## BT_1573 – Porin-like protein in Bacteroides thetaiotaomicron

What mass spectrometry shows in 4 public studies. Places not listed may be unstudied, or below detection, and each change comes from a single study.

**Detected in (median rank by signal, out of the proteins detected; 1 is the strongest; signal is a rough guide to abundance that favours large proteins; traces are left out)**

  cultured cells | rank 560 of 2000 (2 studies, 230 to 900)

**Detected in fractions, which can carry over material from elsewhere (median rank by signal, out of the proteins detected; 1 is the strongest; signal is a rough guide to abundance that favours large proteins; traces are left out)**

  cultured cells, outer membrane vesicles | rank 120 of 760 (1 study)
  cultured cells, membranes | rank 420 of 3200 (1 study)

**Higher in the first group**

  outer membrane vesicles from cultures of Bacteroides thetaiotaomicron VPI-5482 | glucose-6-phosphate dehydrogenase (BT1221) deletion vs wild type | 5.1x (n=5)
  whole cells of Bacteroides thetaiotaomicron VPI-5482 | BT1221 (G6PDH) deletion vs wild type | 24x (n=6)
  whole cells of Bacteroides thetaiotaomicron VPI-5482 | rokA (glucokinase) deletion vs wild type | 22x (n=5)
  whole cells of Bacteroides thetaiotaomicron VPI-5482 | rokA deletion in ppGpp0 background vs ppGpp0 alone | 10x (n=6)

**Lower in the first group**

  Bacteroides thetaiotaomicron VPI-5482 cultures in minimal medium | mucin vs glucose as sole carbon source | 2.1x (n=3)
  total membrane fraction of Bacteroides thetaiotaomicron VPI-5482 cultured anaerobically in rich medium | bamH deletion vs wild type | 2.7x (n=3)
  whole cells of Bacteroides thetaiotaomicron VPI-5482 | ppGpp0 in rokA deletion vs rokA deletion alone | 1.8x (n=5)